LOC_Os12g03070 FHA domain containing protein, expressed in Oryza sativa [Q2QYD1]

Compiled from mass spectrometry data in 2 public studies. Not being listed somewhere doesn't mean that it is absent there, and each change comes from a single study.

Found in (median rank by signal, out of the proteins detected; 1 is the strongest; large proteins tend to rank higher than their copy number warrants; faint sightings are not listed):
leaf (Oryza sativa with Schizotetranychus oryzae) — #110 of 510 (1 study)
shoot — #1800 of 4300 (1 study)
shoot (Oryza sativa with Rhizoctonia solani) — #1900 of 4300 (1 study)